## Macaca mulatta LOC722305 (Ovostatin homolog 2-like)

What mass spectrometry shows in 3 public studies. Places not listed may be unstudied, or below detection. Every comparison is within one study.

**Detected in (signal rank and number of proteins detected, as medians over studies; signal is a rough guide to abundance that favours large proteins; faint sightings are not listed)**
seminal plasma: #620 of 1600 (1 study)
ovary: #2200 of 4400 (1 study)
pituitary gland: #3000 of 7200 (1 study)
duodenum: #3800 of 5900 (1 study)
fallopian tube: #4400 of 6400 (1 study)

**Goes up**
gestation day 110 vs day 85, in albumin-depleted amniotic fluid from pregnant rhesus macaques: 5-fold (n=7)
gestation day 135 vs day 85, in albumin-depleted amniotic fluid from pregnant rhesus macaques: 8.2-fold (n=7)
gestation day 135 vs day 110, in albumin-depleted amniotic fluid from pregnant rhesus macaques: 1.7-fold (n=7)